Basic leucine zipper and W2 domains 1 (BZW1) in Equus caballus

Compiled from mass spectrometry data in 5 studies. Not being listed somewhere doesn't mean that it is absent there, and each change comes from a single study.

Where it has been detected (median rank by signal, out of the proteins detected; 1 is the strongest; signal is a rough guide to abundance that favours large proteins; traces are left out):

myofibroblasts | rank 1000 of 3200 (1 study)
common digital extensor tendon | rank 1200 of 3800 (1 study)
superficial digital flexor tendon | rank 1400 of 4600 (1 study)
endometrium | rank 950 of 2000 (1 study)
deep digital flexor tendon | rank 1400 of 3900 (1 study)
right atrium | rank 1700 of 4800 (1 study)
left ventricle | rank 1800 of 4500 (1 study)
left atrium | rank 1800 of 4500 (1 study)
right ventricle | rank 1900 of 4600 (1 study)
articular cartilage | rank 1600 of 3000 (1 study)